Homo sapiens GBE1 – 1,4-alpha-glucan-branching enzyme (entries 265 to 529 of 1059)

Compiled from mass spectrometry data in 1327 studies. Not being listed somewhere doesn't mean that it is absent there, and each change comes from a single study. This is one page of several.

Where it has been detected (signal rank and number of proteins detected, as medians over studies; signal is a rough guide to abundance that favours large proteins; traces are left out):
- skeletal muscle fibers  #660 of 2300 (6 studies, 290 to 1000)
- OVCAR-8 cells  #1100 of 6000 (3 studies, 890 to 1400)
- femoral artery  #840 of 3600 (1 study)
- mammary epithelial and breast cancer cell lines  #910 of 4300 (1 study)
- LS180 cells  #1500 of 11000 (1 study)
- hCMEC/D3 cells  #1000 of 5500 (2 studies, 750 to 1300)
- endometrium  #880 of 4000 (1 study)
- Merkel cell carcinoma xenograft tumor (Homo sapiens with Mus musculus)  #1400 of 11000 (1 study)
- THP-1 cells  #940 of 4400 (19 studies, middle half 560 to 1200)
- cardiac microtissue  #810 of 3300 (1 study)
- peripheral blood leukemia cells  #1100 of 5600 (3 studies, 910 to 1100)
- SNU-387 cells  #1100 of 6300 (2 studies, 1000 to 1200)
- aortic valve  #870 of 3800 (1 study)
- OCI-AML5 cells  #1100 of 5900 (1 study)
- 2-cell embryo  #1100 of 6100 (1 study)
- GAMG cells  #1200 of 7000 (2 studies, 1100 to 1200)
- Ishikawa cells  #1000 of 5400 (2 studies, 670 to 1400)
- HCA2 fibroblasts  #630 of 2000 (1 study)
- 2102Ep cells  #810 of 3200 (1 study)
- MelJuSo cells  #1000 of 5000 (2 studies, 840 to 1200)
- microglia  #1200 of 7200 (1 study)
- Caki-2 cells  #660 of 2100 (2 studies, 490 to 830)
- A549 cells  #1100 of 6200 (29 studies, middle half 980 to 1400)
- carotid atherosclerotic plaque  #800 of 3000 (2 studies, 410 to 1200)
- tumor  #1100 of 6200 (1 study)
- MFM223 and MDA-MB-231 cells  #1200 of 6900 (1 study)
- H441 cells  #1300 of 7600 (3 studies, 1100 to 1600)
- tumor pericytes  #1100 of 5600 (1 study)
- OCI-AML3 cells  #980 of 4300 (3 studies, 860 to 1500)
- PNT1A cells  #1100 of 5300 (1 study)
- iPSC-derived cardiomyocytes  #1200 of 6000 (7 studies, 360 to 3400)
- cardiac organoids  #1100 of 5200 (2 studies, 1000 to 1100)
- glomerulus  #650 of 1800 (4 studies, 490 to 2100)
- OCI-AML2 cells  #1100 of 5200 (2 studies, 1000 to 1200)
- CaOV3 cells  #1100 of 5000 (1 study)
- AC16 cells  #1200 of 6500 (2 studies, 980 to 1500)
- pancreatic tumor  #1100 of 5100 (4 studies, 880 to 1600)
- SD-1 cells  #1200 of 5700 (1 study)
- Ewing sarcoma cells  #1300 of 7300 (1 study)
- melanoma  #1300 of 7300 (3 studies, 900 to 1900)
- HUVEC-CS cells  #1200 of 5900 (1 study)
- THP-1 cells (Homo sapiens with Semliki Forest virus)  #1100 of 4900 (1 study)
- NCH82 cells  #790 of 2600 (1 study)
- peripheral blood AML blasts  #1100 of 5500 (1 study)
- sonicate fluid  #670 of 1900 (2 studies, 540 to 790)
- dermal interstitial fluid  #560 of 1300 (1 study)
- iPSC-derived astrocytes  #1300 of 6900 (3 studies, 830 to 1800)
- kidney  #880 of 3200 (7 studies, 360 to 1200)
- pancreatic islets  #1100 of 4700 (3 studies, 1000 to 1400)
- KMS-34 cells  #1100 of 4700 (1 study)
- SK-MEL-28 cells  #1600 of 11000 (1 study)
- organotypic epidermis  #1300 of 6700 (1 study)
- HBEC3-KT cells  #1100 of 4600 (1 study)
- leukemic stem/progenitor cells  #1400 of 7800 (1 study)
- epidermis  #820 of 2600 (1 study)
- VCaP cells  #1300 of 6300 (2 studies, 1100 to 1400)
- iPSC-derived midbrain progenitor cells  #1300 of 6700 (1 study)
- MEL202 R625G-DEG cells  #1400 of 7900 (1 study)
- RPTEC/TERT1 cells  #930 of 3300 (2 studies, 900 to 960)
- HT-1080 cells  #1100 of 5000 (5 studies, 600 to 1300)
- placental villi (Homo sapiens with Zika virus)  #920 of 3200 (1 study)
- HFF cells infected with parasites (Toxoplasma gondii with Homo sapiens)  #1000 of 4000 (1 study)
- A549-ACE2 cells (Homo sapiens with Severe acute respiratory syndrome-related coronavirus)  #1200 of 5700 (1 study)
- EOL-1 cells  #1200 of 5900 (1 study)
- midbrain organoids  #1300 of 6300 (1 study)
- colon organoids  #1100 of 4800 (2 studies, 930 to 1300)
- ovarian tumor  #1400 of 7300 (3 studies, 930 to 1700)
- SW480 and SW620 cells  #990 of 3700 (1 study)
- glioma stem cells  #1400 of 7000 (3 studies, 1100 to 1500)
- dermal microvascular endothelial cells  #1300 of 6700 (2 studies, 1000 to 1700)
- mammary gland  #510 of 950 (1 study)
- iPSC-derived macrophages  #1100 of 4500 (4 studies, 560 to 1300)
- paraganglioma  #970 of 3500 (1 study)
- CHLA-266 cells  #870 of 2700 (1 study)
- CD34+ bone marrow cells  #1100 of 4100 (1 study)
- AC16 cells (Homo sapiens with Severe acute respiratory syndrome coronavirus 2)  #1100 of 4400 (1 study)
- CD8+ T cells  #900 of 2900 (1 study)
- SW620 cells  #1400 of 6500 (5 studies, 1300 to 2300)
- PEER cells  #980 of 3400 (1 study)
- iPSC-derived neuronal cells  #1500 of 7600 (1 study)
- SKOV3-IP1 cells  #1300 of 6300 (1 study)
- A375 cells  #1300 of 5600 (14 studies, middle half 870 to 1500)
- glioblastoma stem cells  #990 of 3400 (1 study)
- HFE cells  #700 of 1700 (1 study)
- surgical drain fluid  #700 of 1700 (1 study)
- HK-2 cells (Homo sapiens with Severe acute respiratory syndrome coronavirus 2)  #1100 of 4300 (1 study)
- lung adenocarcinoma cells  #1400 of 7100 (2 studies, 1300 to 1600)
- cortical organoids  #1200 of 4900 (4 studies, 670 to 2600)
- THP-1 macrophages  #1200 of 4800 (9 studies, middle half 920 to 1200)
- LOUCY cells  #1000 of 3600 (1 study)
- drain fluid  #660 of 1500 (1 study)
- LPS141 cells  #1400 of 6600 (1 study)
- Panc 10.05 cells  #1300 of 5500 (1 study)
- retina  #1100 of 4100 (2 studies)
- PC-3 and PC-3M cells  #900 of 2600 (1 study)
- ACHN cells  #1000 of 3400 (1 study)
- kidney tubules  #1200 of 5000 (1 study)
- skin organoid epidermis  #1500 of 7100 (1 study)
- C3A cells  #1000 of 3400 (1 study)
- thrombus  #750 of 1800 (2 studies, 450 to 1100)
- A549 cells (Homo sapiens with Influenza B virus)  #1300 of 5300 (1 study)
- SW1990 cells  #1500 of 7000 (1 study)
- adipose-derived stem cells  #1000 of 3100 (1 study)
- upper respiratory tract swabs (Homo sapiens with Severe acute respiratory syndrome coronavirus 2)  #630 of 1200 (1 study)
- H1944 cells  #930 of 2700 (1 study)
- inner annulus fibrosus  #560 of 970 (1 study)
- diffuse intrinsic pontine glioma cells  #1100 of 3800 (1 study)
- HL-60 cells  #1200 of 4600 (6 studies, 740 to 2000)
- leukocytes  #540 of 880 (1 study)
- bone marrow plasma cells  #1300 of 4900 (2 studies, 1000 to 1600)
- iPSC-derived microglia  #1300 of 4800 (4 studies, 960 to 2500)
- DKFZ-BT40 cells  #1400 of 5600 (1 study)
- CCRF-CEM cells  #1100 of 3600 (1 study)
- intestine  #940 of 2600 (1 study)
- exocrine pancreas  #1400 of 5800 (2 studies, 1300 to 1600)
- NCI-H292 cells  #840 of 2000 (1 study)
- testis  #1400 of 5700 (1 study)
- monocyte-derived macrophages  #1200 of 4300 (9 studies, middle half 1200 to 2000)
- triple-negative breast cancer cells  #890 of 2300 (1 study)
- bronchoalveolar lavage fluid (Homo sapiens with Severe acute respiratory syndrome coronavirus 2)  #500 of 720 (1 study)
- TT cells  #1700 of 8100 (1 study)
- bronchial epithelial cells  #1100 of 3700 (3 studies, 520 to 1400)
- peripheral blood mononuclear cells  #1400 of 5900 (5 studies, 1300 to 2400)
- A549 cells (Homo sapiens with Influenza A virus)  #1600 of 7100 (4 studies, 1100 to 2400)
- red blood cells  #570 of 930 (1 study)
- EBC-1 cells  #1600 of 7100 (1 study)
- mobilized peripheral blood CD34+ cells  #1700 of 8300 (1 study)
- anus  #960 of 2600 (1 study)
- 143B cells  #1300 of 4500 (1 study)
- MV4-11 cells  #1500 of 6300 (6 studies, 610 to 2700)
- SCaBER cells  #1400 of 5400 (1 study)
- skin  #1100 of 3400 (10 studies, middle half 1000 to 1300)
- ovarian clear cell carcinoma cells  #1500 of 6100 (1 study)
- luminal progenitor cells  #1500 of 5800 (1 study)
- H292 cells  #780 of 1700 (1 study)
- bone marrow  #1200 of 3800 (2 studies, 1000 to 1400)
- MCF10A cells  #1300 of 4500 (10 studies, middle half 1200 to 1400)
- iPSC-derived neural cells  #1800 of 8300 (1 study)
- GP2d cells  #1500 of 6200 (1 study)
- LNCaP cells  #1500 of 6000 (7 studies, 830 to 1900)
- pancreatic β-like cell spheroids  #940 of 2400 (1 study)
- right atrial appendage  #1200 of 3900 (1 study)
- QBI-293 cells  #1600 of 7000 (1 study)
- UT-7 cells  #1500 of 5900 (1 study)
- patient-derived tumoroids  #1600 of 6600 (1 study)
- left ventricle myocardium  #1000 of 2700 (2 studies, 370 to 1700)
- epithelial cells  #1100 of 2900 (1 study)
- mitral valve  #1100 of 3000 (1 study)
- pancreatic tumor stroma  #870 of 1900 (1 study)
- cancer cell lines  #1700 of 6900 (2 studies, 1400 to 1900)
- sputum  #940 of 2200 (2 studies, 620 to 1300)
- UM-UC-3 cells  #1300 of 4100 (2 studies, 990 to 1600)
- ovarian carcinoma  #1300 of 4400 (1 study)
- PeTa cells  #1200 of 3700 (1 study)
- HCC38 cells  #620 of 960 (1 study)
- astrocytes  #1300 of 4000 (3 studies, 930 to 1500)
- lung  #1200 of 3400 (9 studies, middle half 950 to 1500)
- RKO cells  #1500 of 5600 (8 studies, middle half 1300 to 1600)
- CD8+ CAR-T cells  #1600 of 6400 (1 study)
- vertebra  #1500 of 5700 (1 study)
- glioblastoma tumor  #1100 of 3100 (1 study)
- fibroblasts (Homo sapiens with Human betaherpesvirus 5)  #1700 of 6900 (1 study)
- MD55A3 cells  #1800 of 7700 (1 study)
- lung tumor  #1400 of 4700 (5 studies, 780 to 1900)
- pleura  #1500 of 5500 (1 study)
- macrophages  #1200 of 3600 (2 studies, 1100 to 1400)
- MKN cells  #970 of 2200 (1 study)
- NUGC cells  #980 of 2200 (1 study)
- tear fluid  #1000 of 2400 (5 studies, 690 to 1000)
- iPSC-derived cardiac cells  #1700 of 6800 (1 study)
- Ramos cells  #1500 of 5500 (4 studies, 940 to 2000)
- Purkinje cells  #1200 of 3400 (1 study)
- urinary bladder  #1400 of 4600 (1 study)
- astrocytes (Homo sapiens with Severe acute respiratory syndrome coronavirus 2)  #1600 of 5600 (1 study)
- pancreatic duct-like organoids  #1500 of 5000 (2 studies, 790 to 2200)
- PANC-1 and stellate cell co-culture  #980 of 2200 (1 study)
- nasal epithelium ALI culture  #1400 of 4300 (1 study)
- PSN1 cells  #2000 of 8900 (1 study)
- MOLT-16 cells  #1200 of 3400 (1 study)
- cytotrophoblast progenitor cells  #1100 of 2900 (1 study)
- esophagus  #1200 of 3400 (5 studies, 290 to 1800)
- brainstem  #1300 of 4000 (1 study)
- P12-ICHIKAWA cells  #1200 of 3300 (1 study)
- epidermal keratinocytes  #1100 of 2500 (2 studies, 800 to 1300)
- skull  #1400 of 4200 (2 studies, 1200 to 1600)
- H1792 cells  #1100 of 2900 (1 study)
- A549 cells (Homo sapiens with Severe acute respiratory syndrome coronavirus 2)  #1400 of 4100 (4 studies, 740 to 1900)
- iris  #1100 of 2800 (1 study)
- U2OS cells  #1600 of 5900 (16 studies, middle half 1100 to 2000)
- ERα-CALUX cells  #1500 of 4700 (1 study)
- bone marrow leukemic blasts  #1000 of 2200 (1 study)
- HEL92.1.7 cells  #1600 of 5800 (1 study)
- brain  #1600 of 5700 (2 studies, 1400 to 1900)
- pancreatic tumor epithelium  #1200 of 3200 (1 study)
- neuroblastoma cells  #1300 of 3800 (1 study)
- BEAS-2B cells  #1600 of 5100 (2 studies, 1500 to 1600)
- AMO-1 cells  #1400 of 3900 (2 studies, 940 to 1800)
- nasal epithelium ALI culture (Homo sapiens with Severe acute respiratory syndrome coronavirus 2)  #1400 of 4300 (1 study)
- blood platelets  #950 of 1900 (3 studies, 840 to 980)
- SiHa cells (Homo sapiens with Human papillomavirus type 16)  #1400 of 3900 (1 study)
- HEK293T cells (Homo sapiens with Severe acute respiratory syndrome coronavirus 2)  #1600 of 5200 (1 study)
- AML cells  #1700 of 6000 (3 studies, 1100 to 1900)
- TEX cells  #1800 of 6800 (1 study)
- JHOC-5 cells  #1800 of 6900 (2 studies, 1300 to 2300)
- high-grade glioma  #1300 of 3500 (2 studies, 1100 to 1400)
- olfactory mucosa  #1300 of 3300 (1 study)
- GSC456 glioblastoma stem cells  #1800 of 7000 (1 study)
- mature monocyte-derived dendritic cells (Homo sapiens with human herpesvirus 1)  #1400 of 3800 (1 study)
- pancreatic cancer cells  #1900 of 7000 (2 studies, 1700 to 2000)
- N/TERT keratinocytes  #1500 of 4700 (1 study)
- outer annulus fibrosus  #870 of 1500 (1 study)
- HPAC cells  #1500 of 4300 (2 studies, 1400 to 1500)
- Panc-1 cells  #1700 of 5900 (6 studies, 1300 to 2800)
- occipital artery  #1500 of 4200 (1 study)
- pancreatic stroma  #1600 of 5300 (1 study)
- astrocytes (Homo sapiens with Human immunodeficiency virus 1 with Severe acute respiratory syndrome coronavirus 2)  #1700 of 5600 (1 study)
- Jurkat cells  #1800 of 6300 (16 studies, middle half 1600 to 2200)
- liver metastasis  #1900 of 7000 (1 study)
- BLM cells  #2000 of 7700 (1 study)
- LS1034 cells  #2000 of 7900 (1 study)
- A549-ACE2 cells (Homo sapiens with Severe acute respiratory syndrome coronavirus 2)  #1700 of 5700 (3 studies, 1300 to 2100)
- breast  #1200 of 2600 (5 studies, 500 to 1300)
- T47D cells  #1700 of 5600 (5 studies, 630 to 3100)
- iPSC-derived astrocytes (Homo sapiens with JC polyomavirus)  #2000 of 7600 (1 study)
- HPB-ALL cells  #1300 of 3200 (1 study)
- trophectoderm stem cells  #1300 of 3000 (1 study)
- medulloblastoma tumor  #2100 of 8300 (1 study)
- B cells  #1600 of 4900 (2 studies, 1400 to 1800)
- LNCaP AI cells  #1900 of 6700 (1 study)
- oral squamous cell carcinoma  #1600 of 4600 (1 study)
- placental villi  #1300 of 3200 (1 study)
- mural thrombus  #960 of 1700 (1 study)
- brain organoids (Homo sapiens with Oropouche virus)  #1700 of 5200 (1 study)
- HMC3 cells  #2100 of 8100 (2 studies, 1100 to 3100)
- OVSAHO cells  #1600 of 5000 (1 study)
- lymph node perfusate  #900 of 1500 (1 study)
- cerebral organoids  #2000 of 7200 (4 studies, 500 to 4600)
- MDA-MB-436 cells  #950 of 1600 (1 study)
- MUTZ-3 cells  #1500 of 4200 (1 study)
- monocyte-derived mature dendritic cells (Homo sapiens with Human alphaherpesvirus 2)  #1500 of 3900 (1 study)
- MDA-MB-468 cells  #1800 of 6200 (4 studies, 1600 to 4000)
- medulloblastoma  #2100 of 7700 (2 studies, 2000 to 2100)
- temporal artery  #1500 of 4200 (1 study)
- iPSC-derived cardioids  #1600 of 4600 (1 study)
- patient-derived glioblastoma cells  #1500 of 4100 (1 study)
- MKL-1 cells (Homo sapiens with Merkel cell polyomavirus)  #1500 of 3900 (1 study)
- SW1463 cells  #2200 of 8600 (1 study)
- AsPC-1 cells  #1500 of 4000 (3 studies, 670 to 2400)
- SUP-T1 cells  #1200 of 2700 (2 studies, 1200 to 1300)
- COR-L24 cells  #2200 of 8500 (1 study)
- Caki-1 cells  #1300 of 2800 (2 studies, 1100 to 1400)
- differentiated neural progenitor cells  #1800 of 5900 (1 study)
- uterine fluid  #1200 of 2400 (1 study)
- monocyte-derived mature dendritic cells  #1500 of 3900 (1 study)
- monocytes (Homo sapiens with Zika virus)  #1300 of 2800 (1 study)
- A431 cells  #2100 of 7900 (3 studies, 1800 to 5200)
- JJN-3 cells  #2200 of 8400 (1 study)
- 22Rv1 cells  #1700 of 5100 (8 studies, middle half 1400 to 2100)
- HCT116 cells  #1800 of 5300 (33 studies, middle half 1500 to 2200)
- LN-229 cells  #1300 of 2900 (1 study)
- thymus  #1300 of 3100 (1 study)
- monocyte-derived mature dendritic cells (Homo sapiens with Human alphaherpesvirus 1)  #1500 of 3900 (1 study)
- ALL-SIL cells  #1400 of 3300 (1 study)
- A2780 cells  #2100 of 7300 (3 studies, 710 to 3300)
- keratinocytes  #1600 of 4100 (6 studies, 570 to 2900)